Title: Acyl-biotin exchange enrichment of S-acylated proteins from human HEK293T cells (rows 1–310 of 620)

Acyl-biotin exchange captures proteins carrying fatty acids on cysteines through thioester bonds (S-palmitoylation). First, free cysteines are blocked. Hydroxylamine then cleaves the thioesters, and the newly exposed thiols are biotinylated and pulled down with streptavidin. Samples processed without hydroxylamine show the background binding, so proteins much more abundant with hydroxylamine are candidate S-acylated proteins in this human embryonic kidney cell line.

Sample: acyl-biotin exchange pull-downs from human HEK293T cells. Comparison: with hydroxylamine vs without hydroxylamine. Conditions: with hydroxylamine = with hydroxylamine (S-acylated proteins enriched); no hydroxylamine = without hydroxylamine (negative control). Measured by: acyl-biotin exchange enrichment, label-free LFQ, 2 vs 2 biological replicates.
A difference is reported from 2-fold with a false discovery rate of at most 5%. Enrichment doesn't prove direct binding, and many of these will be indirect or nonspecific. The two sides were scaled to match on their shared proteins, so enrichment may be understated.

Of 2580 proteins compared, 620 were enriched.

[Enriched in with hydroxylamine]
gene name,protein,fold change,same direction in,q
STOM,Stomatin,120-fold,2/2,3e-09
IFT27,Intraflagellar transport protein 27 homolog,110-fold,2/2,5e-09
MLEC,Malectin,100-fold,2/2,3e-09
RRAS2,Ras-related protein R-Ras2,100-fold,2/2,5e-09
GNA13,Guanine nucleotide-binding protein subunit alpha-13,99-fold,2/2,3e-09
FLOT1,Flotillin-1,77-fold,2/2,3e-09
SLC1A5,Neutral amino acid transporter B(0),61-fold,2/2,4e-09
GOLIM4,Golgi integral membrane protein 4,42-fold,2/2,1e-08
RAP2B,Ras-related protein Rap-2b,40-fold,2/2,1e-07
HRAS,GTPase HRas,40-fold,2/2,7e-09
LYN,Tyrosine-protein kinase Lyn,36-fold,2/2,4e-09
SCAMP1,Secretory carrier-associated membrane protein 1,35-fold,2/2,1e-08
GNA11,Guanine nucleotide-binding protein subunit alpha-11,29-fold,2/2,5e-09
REEP5,Receptor expression-enhancing protein 5,29-fold,2/2,1e-08
FLOT2,Flotillin-2,28-fold,2/2,7e-09
RTN4,Reticulon-4,28-fold,2/2,7e-09
ZDHHC13,Palmitoyltransferase ZDHHC13,27-fold,2/2,7e-09
STEAP3,Metalloreductase STEAP3,27-fold,2/2,1e-08
CKAP4,Cytoskeleton-associated protein 4,27-fold,2/2,5e-09
TMX1,Thioredoxin-related transmembrane protein 1,27-fold,2/2,1e-08
SLC7A2,Cationic amino acid transporter 2,27-fold,2/2,7e-09
CCNYL1,Cyclin-Y-like protein 1,25-fold,2/2,1e-08
SPRYD7,SPRY domain-containing protein 7,24-fold,2/2,3e-08
RP2,Protein XRP2,23-fold,2/2,2e-08
SLC7A1,High affinity cationic amino acid transporter 1,23-fold,2/2,6e-09
DGKE,Diacylglycerol kinase epsilon,23-fold,2/2,6e-08
VAMP7,Vesicle-associated membrane protein 7,22-fold,2/2,7e-09
SEC63,Translocation protein SEC63 homolog,21-fold,2/2,7e-09
SCAMP3,Secretory carrier-associated membrane protein 3,21-fold,2/2,3e-08
SLC19A1,Reduced folate transporter,20-fold,2/2,3e-08
ITM2C,Integral membrane protein 2C,20-fold,2/2,3e-07
GLCE,D-glucuronyl C5-epimerase,20-fold,2/2,3e-08
SCAMP2,Secretory carrier-associated membrane protein 2,20-fold,2/2,7e-09
CTNND1,Catenin delta-1,19-fold,2/2,1e-08
YES1,Tyrosine-protein kinase Yes,19-fold,2/2,1e-08
CASK,Peripheral plasma membrane protein CASK,18-fold,2/2,3e-08
RHOB,Rho-related GTP-binding protein RhoB,18-fold,2/2,2e-06
GNAS,Guanine nucleotide-binding protein G(s) subunit alpha isoforms short,18-fold,2/2,7e-09
LSR,Lipolysis-stimulated lipoprotein receptor,17-fold,2/2,2e-08
DTNB,Dystrobrevin beta,17-fold,2/2,2e-07
GNAI1,Guanine nucleotide-binding protein G(i) subunit alpha-1,17-fold,2/2,3e-08
SERINC1,Serine incorporator 1,17-fold,2/2,2e-06
ATP11C,Phospholipid-transporting ATPase IG,16-fold,2/2,5e-08
ATP13A3,Polyamine-transporting ATPase 13A3,16-fold,2/2,2e-07
GNAI2,Guanine nucleotide-binding protein G(i) subunit alpha-2,16-fold,2/2,1e-08
AUP1,Lipid droplet-regulating VLDL assembly factor AUP1,16-fold,2/2,6e-08
TFRC/TFR2,Transferrin receptor protein 1,16-fold,2/2,1e-08
DLAT,"Dihydrolipoyllysine-residue acetyltransferase component of pyruvate dehydrogenase complex, mitochondrial",15-fold,2/2,1e-08
FAS,Tumor necrosis factor receptor superfamily member 6,14-fold,2/2,3e-08
STIM2,Stromal interaction molecule 2,14-fold,2/2,6e-07
TFB2M,"Dimethyladenosine transferase 2, mitochondrial",13-fold,2/2,3e-07
SCRIB,Protein scribble homolog,13-fold,2/2,2e-08
TSPAN3,Tetraspanin-3,13-fold,2/2,0.002
PACSIN3,Protein kinase C and casein kinase substrate in neurons protein 3,13-fold,2/2,3e-08
SCARB1,Scavenger receptor class B member 1,13-fold,2/2,2e-08
RAD21/RAD21L1,Double-strand-break repair protein rad21 homolog,12-fold,2/2,2e-06
FYN/LCK,Tyrosine-protein kinase Fyn,12-fold,2/2,2e-08
TSPAN6,Tetraspanin-6,12-fold,2/2,1e-07
ABCC4,ATP-binding cassette sub-family C member 4,12-fold,2/2,4e-08
GNAI3/GNAT1/GNAT2/…,Guanine nucleotide-binding protein G(i) subunit alpha-3,12-fold,2/2,1e-08
LIMS1/LIMS2,LIM and senescent cell antigen-like-containing domain protein 1,12-fold,2/2,5e-08
NAT1,Arylamine N-acetyltransferase 1,12-fold,2/2,5e-08
ERGIC2,Endoplasmic reticulum-Golgi intermediate compartment protein 2,11-fold,2/2,1e-07
CANX,Calnexin,11-fold,2/2,8e-08
BCKDHA,"2-oxoisovalerate dehydrogenase subunit alpha, mitochondrial",11-fold,2/2,5e-08
CDK4,Cyclin-dependent kinase 4,11-fold,2/2,7e-08
TMEM168,Transmembrane protein 168,10-fold,2/2,4e-08
ACAA1,"3-ketoacyl-CoA thiolase, peroxisomal",9.8-fold,2/2,7e-08
PALS2/CGAS,Protein PALS2,9.4-fold,2/2,6e-08
MPP1,55 kDa erythrocyte membrane protein,9.2-fold,2/2,1e-07
GRK6/GRK5/GRK4,G protein-coupled receptor kinase 6,9-fold,2/2,6e-06
SPPL2A,Signal peptide peptidase-like 2A,8.8-fold,2/2,5e-08
STK26,Serine/threonine-protein kinase 26,8.4-fold,2/2,3e-05
XPO7,Exportin-7,8.3-fold,2/2,7e-08
SLC39A6,Zinc transporter ZIP6,8.3-fold,2/2,4e-06
FZD3,Frizzled-3,8.3-fold,2/2,3e-06
OXSM,"3-oxoacyl-[acyl-carrier-protein] synthase, mitochondrial",7.9-fold,2/2,1e-07
GFPT1,Glutamine--fructose-6-phosphate aminotransferase [isomerizing] 1,7.9-fold,2/2,4e-08
IRS4,Insulin receptor substrate 4,7.8-fold,2/2,5e-08
ACAA2,"3-ketoacyl-CoA thiolase, mitochondrial",7.6-fold,2/2,4e-08
TMEM192,Transmembrane protein 192,7.6-fold,2/2,1e-07
SLC44A1,Choline transporter-like protein 1,7.5-fold,2/2,1e-07
KIAA0319L,Dyslexia-associated protein KIAA0319-like protein,7.5-fold,2/2,4e-07
SIDT2,SID1 transmembrane family member 2,7.1-fold,2/2,6e-07
TTYH3,Protein tweety homolog 3,7.1-fold,2/2,2e-06
SLC30A1,Proton-coupled zinc antiporter SLC30A1,7-fold,2/2,1e-07
SLC6A8,Sodium- and chloride-dependent creatine transporter 1,6.9-fold,2/2,7e-07
CARS1,"Cysteine--tRNA ligase, cytoplasmic",6.9-fold,2/2,1e-07
PVR,Poliovirus receptor,6.8-fold,2/2,1e-06
ERGIC3,Endoplasmic reticulum-Golgi intermediate compartment protein 3,6.7-fold,2/2,6e-08
KIAA2013,Uncharacterized protein KIAA2013,6.7-fold,2/2,5e-07
SCARB2,Lysosome membrane protein 2,6.7-fold,2/2,7e-08
HACD3,Very-long-chain (3R)-3-hydroxyacyl-CoA dehydratase 3,6.6-fold,2/2,2e-07
HMCES,Abasic site processing protein HMCES,6.6-fold,2/2,3e-07
ACAT2,"Acetyl-CoA acetyltransferase, cytosolic",6.6-fold,2/2,3e-07
SHMT1,"Serine hydroxymethyltransferase, cytosolic",6.5-fold,2/2,7e-07
MSRB2,"Methionine-R-sulfoxide reductase B2, mitochondrial",6.4-fold,2/2,3e-07
ABCB6/ABCB5,ATP-binding cassette sub-family B member 6,6.4-fold,2/2,2e-06
SEPTIN6,Septin-6,6.4-fold,2/2,4e-07
SCRN3,Secernin-3,6.3-fold,2/2,2e-06
CHAMP1,Chromosome alignment-maintaining phosphoprotein 1,6.3-fold,2/2,2e-07
TENM3/TENM4,Teneurin-3,6.3-fold,2/2,1e-06
GALNT12,Polypeptide N-acetylgalactosaminyltransferase 12,6.1-fold,2/2,2e-07
CD81,CD81 antigen,6.1-fold,2/2,1e-06
BCAM,Basal cell adhesion molecule,5.8-fold,2/2,6e-07
SUSD5,Sushi domain-containing protein 5,5.7-fold,2/2,2e-06
MTARC1,Mitochondrial amidoxime-reducing component 1,5.6-fold,2/2,7e-07
PTGFRN,Prostaglandin F2 receptor negative regulator,5.5-fold,2/2,2e-07
CD9,CD9 antigen,5.5-fold,2/2,1e-05
RPRD2,Regulation of nuclear pre-mRNA domain-containing protein 2,5.5-fold,2/2,1e-06
SLC35F6,Solute carrier family 35 member F6,5.5-fold,2/2,3e-07
ALDH6A1,"Methylmalonate-semialdehyde/malonate-semialdehyde dehydrogenase [acylating], mitochondrial",5.4-fold,2/2,1e-07
NDST1/NDST4/NDST2/…,Bifunctional heparan sulfate N-deacetylase/N-sulfotransferase 1,5.3-fold,2/2,5e-06
NPC1,NPC intracellular cholesterol transporter 1,5.2-fold,2/2,4e-07
RPL3/RPL3L,Large ribosomal subunit protein uL3,5.2-fold,2/2,3e-06
ASNS,Asparagine synthetase [glutamine-hydrolyzing],5.1-fold,2/2,3e-07
ACAT1,"Acetyl-CoA acetyltransferase, mitochondrial",5.1-fold,2/2,2e-07
MRPS18B,Small ribosomal subunit protein mS40,5.1-fold,2/2,4e-06
ASIC1,Acid-sensing ion channel 1,5-fold,2/2,2e-05
ALDH7A1,Alpha-aminoadipic semialdehyde dehydrogenase,4.8-fold,2/2,2e-07
ST6GALNAC3,"Alpha-N-acetylgalactosaminide alpha-2,6-sialyltransferase 3",4.7-fold,2/2,7e-05
HLA-B/HLA-E,"HLA class I histocompatibility antigen, B alpha chain",4.6-fold,2/2,3e-07
AGTRAP,Type-1 angiotensin II receptor-associated protein,4.6-fold,2/2,3e-06
AP2M1,AP-2 complex subunit mu,4.6-fold,2/2,7e-07
GNPAT,Dihydroxyacetone phosphate acyltransferase,4.6-fold,2/2,4e-06
SEPHS2,"Selenide, water dikinase 2",4.5-fold,2/2,0.0005
CD63,CD63 antigen,4.5-fold,2/2,3e-06
DIPK1B,Divergent protein kinase domain 1B,4.5-fold,2/2,4e-06
POMGNT1,"Protein O-linked-mannose beta-1,2-N-acetylglucosaminyltransferase 1",4.5-fold,2/2,1e-06
CD151,CD151 antigen,4.5-fold,2/2,4e-07
DPY19L3,Protein C-mannosyl-transferase DPY19L3,4.4-fold,2/2,1e-06
SETX/ZGRF1,Probable helicase senataxin,4.4-fold,2/2,3e-05
RPL18A,Large ribosomal subunit protein eL20,4.4-fold,2/2,8e-07
B4GAT1,"Beta-1,4-glucuronyltransferase 1",4.3-fold,2/2,4e-07
LANCL1,Glutathione S-transferase LANCL1,4.3-fold,2/2,3e-05
HMGCS1/HMGCS2,"Hydroxymethylglutaryl-CoA synthase, cytoplasmic",4.1-fold,2/2,4e-07
SLC39A10,Zinc transporter ZIP10,4-fold,2/2,1e-06
MCAT,"Malonyl-CoA-acyl carrier protein transacylase, mitochondrial",4-fold,2/2,6e-06
NDC1,Nucleoporin NDC1,4-fold,2/2,1e-06
SLC44A2,Choline transporter-like protein 2,4-fold,2/2,1e-06
TYSND1,Peroxisomal leader peptide-processing protease,3.9-fold,2/2,3e-06
ALDH1B1,"Aldehyde dehydrogenase X, mitochondrial",3.8-fold,2/2,4e-07
HMOX2,Heme oxygenase 2,3.8-fold,2/2,3e-06
IBA57,"Iron-sulfur cluster assembly factor IBA57, mitochondrial",3.8-fold,2/2,2e-06
DDOST,Dolichyl-diphosphooligosaccharide--protein glycosyltransferase 48 kDa subunit,3.8-fold,2/2,3e-06
UNC5B/UNC5C,Netrin receptor UNC5B,3.7-fold,2/2,1e-05
JAM3,Junctional adhesion molecule C,3.7-fold,2/2,1e-06
MTNAP1,Mitochondrial nucleoid-associated protein 1,3.6-fold,2/2,3e-05
RPL10/RPL10L,Large ribosomal subunit protein uL16,3.6-fold,2/2,8e-06
LAMB1,Laminin subunit beta-1,3.6-fold,2/2,9e-07
MCM6,DNA replication licensing factor MCM6,3.6-fold,2/2,7e-07
MYG1,MYG1 exonuclease,3.4-fold,2/2,4e-06
NAA40,N-alpha-acetyltransferase 40,3.4-fold,2/2,2e-05
GIPC1,PDZ domain-containing protein GIPC1,3.4-fold,2/2,8e-05
SERINC3,Serine incorporator 3,3.4-fold,2/2,8e-06

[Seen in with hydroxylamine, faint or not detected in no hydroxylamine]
gene,description,replicates detected
GOLGA7/GOLGA7B,Golgin subfamily A member 7,2/2
SCAMP4,Secretory carrier-associated membrane protein 4,2/2
PI4K2A,Phosphatidylinositol 4-kinase type 2-alpha,2/2
SLC38A2,Sodium-coupled neutral amino acid symporter 2,2/2
GNAQ,Guanine nucleotide-binding protein G(q) subunit alpha,2/2
ERBIN,Erbin,2/2
GPM6A,Neuronal membrane glycoprotein M6-a,2/2
PLSCR1,Phospholipid scramblase 1,2/2
TSPAN13,Tetraspanin-13,2/2
MTDH,Protein LYRIC,2/2
ARL15,ADP-ribosylation factor-like protein 15,2/2
NDFIP1,NEDD4 family-interacting protein 1,2/2
LMF2,Lipase maturation factor 2,2/2
TMEM115,Transmembrane protein 115,2/2
TMT1B,Thiol S-methyltransferase TMT1B,2/2
TMEM184C,Transmembrane protein 184C,2/2
TMEM50A,Transmembrane protein 50A,2/2
B4GALT1,"Beta-1,4-galactosyltransferase 1",2/2
VAMP3/VAMP2/VAMP1,Vesicle-associated membrane protein 3,2/2
SLC38A1,Sodium-coupled neutral amino acid symporter 1,2/2
RAP2C,Ras-related protein Rap-2c,2/2
CSNK1G3,Casein kinase I isoform gamma-3,2/2
SLC5A6,Sodium-dependent multivitamin transporter,2/2
SLC35B2,Adenosine 3'-phospho 5'-phosphosulfate transporter 1,2/2
NRAS,GTPase NRas,2/2
TMX4,Thioredoxin-related transmembrane protein 4,2/2
DESI2,Deubiquitinase DESI2,2/2
MYADM,Myeloid-associated differentiation marker,2/2
DBT,"Lipoamide acyltransferase component of branched-chain alpha-keto acid dehydrogenase complex, mitochondrial",2/2
GPX8,Probable glutathione peroxidase 8,2/2
MBLAC2,Acyl-coenzyme A thioesterase MBLAC2,2/2
ZDHHC5,Palmitoyltransferase ZDHHC5,2/2
CMTM4,CKLF-like MARVEL transmembrane domain-containing protein 4,2/2
CMTM7,CKLF-like MARVEL transmembrane domain-containing protein 7,2/2
CAV1/CAV3,Caveolin-1,2/2
VAMP4,Vesicle-associated membrane protein 4,2/2
PIP4P1,"Type 1 phosphatidylinositol 4,5-bisphosphate 4-phosphatase",2/2
MPP2,MAGUK p55 subfamily member 2,2/2
TMX3,Protein disulfide-isomerase TMX3,2/2
TMEM181,Transmembrane protein 181,2/2
CCNY,Cyclin-Y,2/2
RFX1,MHC class II regulatory factor RFX1,2/2
PTRH2,"Peptidyl-tRNA hydrolase 2, mitochondrial",2/2
INPP5A,Inositol polyphosphate-5-phosphatase A,2/2
ARL13B,ADP-ribosylation factor-like protein 13B,2/2
RALB,Ras-related protein Ral-B,2/2
LRRC1,Leucine-rich repeat-containing protein 1,2/2
TEAD1,Transcriptional enhancer factor TEF-1,2/2
CSNK1G2,Casein kinase I isoform gamma-2,2/2
CAV2,Caveolin-2,2/2
RTN1,Reticulon-1,2/2
STX12,Syntaxin-12,2/2
ZDHHC6,Palmitoyltransferase ZDHHC6,2/2
RRAS,Ras-related protein R-Ras,2/2
CLDND1,Claudin domain-containing protein 1,2/2
RBL1,Retinoblastoma-like protein 1,2/2
ARL6IP6,ADP-ribosylation factor-like protein 6-interacting protein 6,2/2
EEPD1,Endonuclease/exonuclease/phosphatase family domain-containing protein 1,2/2
TRPM4/TRPM2,Transient receptor potential cation channel subfamily M member 4,2/2
PLSCR3,Phospholipid scramblase 3,2/2
SLC26A2,Sulfate transporter,2/2
ZDHHC3,Palmitoyltransferase ZDHHC3,2/2
RELL1,RELT-like protein 1,2/2
PSEN1,Presenilin-1,2/2
PLCD3,"1-phosphatidylinositol 4,5-bisphosphate phosphodiesterase delta-3",2/2
PKP2,Plakophilin-2,2/2
CLGN,Calmegin,2/2
SCRN2,Secernin-2,2/2
ALG6,"Dolichyl pyrophosphate Man9GlcNAc2 alpha-1,3-glucosyltransferase",2/2
ABHD17B,Alpha/beta hydrolase domain-containing protein 17B,2/2
CCDC168,Leucine-rich repeat transmembrane protein CCDC168,2/2
PI4K2B,Phosphatidylinositol 4-kinase type 2-beta,2/2
STARD3NL,STARD3 N-terminal-like protein,2/2
EFR3A,Protein EFR3 homolog A,2/2
RHOQ,Rho-related GTP-binding protein RhoQ,2/2
EBAG9,Receptor-binding cancer antigen expressed on SiSo cells,2/2
RAP2A,Ras-related protein Rap-2a,2/2
PACC1,Proton-activated chloride channel,2/2
B4GALT7,"Beta-1,4-galactosyltransferase 7",2/2
LNPEP,Leucyl-cystinyl aminopeptidase,2/2
VANGL2,Vang-like protein 2,2/2
NPM3,Nucleoplasmin-3,2/2
SLC17A5,Sialin,2/2
GPM6B,Neuronal membrane glycoprotein M6-b,2/2
SLC46A1,Proton-coupled folate transporter,2/2
CLDN12,Claudin-12,2/2
GNAO1,Guanine nucleotide-binding protein G(o) subunit alpha,2/2
SLC26A6,Solute carrier family 26 member 6,2/2
TMEM63A,Mechanosensitive cation channel TMEM63A,2/2
FBXL20,F-box/LRR-repeat protein 20,2/2
GNAZ,Guanine nucleotide-binding protein G(z) subunit alpha,2/2
ZDHHC17,Palmitoyltransferase ZDHHC17,2/2
ATP9A,Probable phospholipid-transporting ATPase IIA,2/2
SLC9A6,Sodium/hydrogen exchanger 6,2/2
SYT2,Synaptotagmin-2,2/2
PROCR,Endothelial protein C receptor,2/2
CERS2,Ceramide synthase 2,2/2
AGPAT1,1-acyl-sn-glycerol-3-phosphate acyltransferase alpha,2/2
EFR3B,Protein EFR3 homolog B,2/2
ATP6V0A2,V-type proton ATPase 116 kDa subunit a 2,2/2
VANGL1,Vang-like protein 1,2/2
DENND11,DENN domain-containing protein 11,2/2
POM121C/POM121B/POMZP3,Nuclear envelope pore membrane protein POM 121C,2/2
ZDHHC20,Palmitoyltransferase ZDHHC20,2/2
COMTD1,Catechol O-methyltransferase domain-containing protein 1,2/2
LMBRD1,Lysosomal cobalamin transport escort protein LMBD1,2/2
SYT1/SYT5,Synaptotagmin-1,2/2
PKP4/CTNND2,Plakophilin-4,2/2
SMIM1,Small integral membrane protein 1,2/2
PSEN2,Presenilin-2,2/2
CYB5D2,Neuferricin,2/2
CTDSP1,Carboxy-terminal domain RNA polymerase II polypeptide A small phosphatase 1,2/2
SLC27A2,Long-chain fatty acid transport protein 2,2/2
TRAPPC3,Trafficking protein particle complex subunit 3,2/2
GPRIN1,G protein-regulated inducer of neurite outgrowth 1,2/2
ANTXR1,Anthrax toxin receptor 1,2/2
TMEM63B,Mechanosensitive cation channel TMEM63B,2/2
RHBDD3,Rhomboid domain-containing protein 3,2/2
KRAS,GTPase KRas,2/2
SLC1A1,Excitatory amino acid transporter 3,2/2
TSPAN14,Tetraspanin-14,2/2
MAN1B1,"Endoplasmic reticulum mannosyl-oligosaccharide 1,2-alpha-mannosidase",2/2
GPRC5C,G-protein coupled receptor family C group 5 member C,2/2
ITM2B,Integral membrane protein 2B,2/2
PIGN,GPI ethanolamine phosphate transferase 1,2/2
AP1AR,AP-1 complex-associated regulatory protein,2/2
TSPAN31,Tetraspanin-31,2/2
ALDH1L1,Cytosolic 10-formyltetrahydrofolate dehydrogenase,2/2
PLD1,Phospholipase D1,2/2
PLD2,Phospholipase D2,2/2
REEP4,Receptor expression-enhancing protein 4,2/2
RHBDD2,Rhomboid domain-containing protein 2,2/2
STEAP1/STEAP1B,STEAP1 protein,2/2
TMEM222,Transmembrane protein 222,2/2
ZDHHC7,Palmitoyltransferase ZDHHC7,2/2
STEAP2,Metalloreductase STEAP2,2/2
ATP11B,Phospholipid-transporting ATPase IF,2/2
EHHADH,Peroxisomal bifunctional enzyme,2/2
TSPAN9,Tetraspanin-9,2/2
TAPT1,Transmembrane anterior posterior transformation protein 1 homolog,2/2
BET1,BET1 homolog,2/2
LAPTM4B,Lysosomal-associated transmembrane protein 4B,2/2
S100A9,Protein S100-A9,2/2
FAM171A2,Protein FAM171A2,2/2
SLC30A6,Zinc transporter 6,2/2
TMEM268,Transmembrane protein 268,2/2
EFCAB14,EF-hand calcium-binding domain-containing protein 14,2/2
B4GALT3,"Beta-1,4-galactosyltransferase 3",2/2
ABHD17A,Alpha/beta hydrolase domain-containing protein 17A,2/2
SLC5A3,Sodium/myo-inositol cotransporter,2/2
SLC2A13,Proton myo-inositol cotransporter,2/2
ALDH1A3,Retinaldehyde dehydrogenase 3,2/2
CTDSPL,CTD small phosphatase-like protein,2/2
SLC43A1,Large neutral amino acids transporter small subunit 3,2/2
LAMTOR1,Ragulator complex protein LAMTOR1,2/2

The most strongly enriched proteins are well-known palmitoylated membrane proteins: stomatin, flotillins 1 and 2, HRAS, RRAS2, RAP2B, the Gα subunits GNA11, GNA13 and GNAQ, the kinase LYN, and SCAMP family members. The palmitoyltransferase ZDHHC13 is also captured, as are GOLGA7, a partner of DHHC enzymes, and many amino acid transporters (SLC1A5, SLC7A1, SLC7A2, SLC38A2). As with any indirect method, some enriched proteins may be false positives.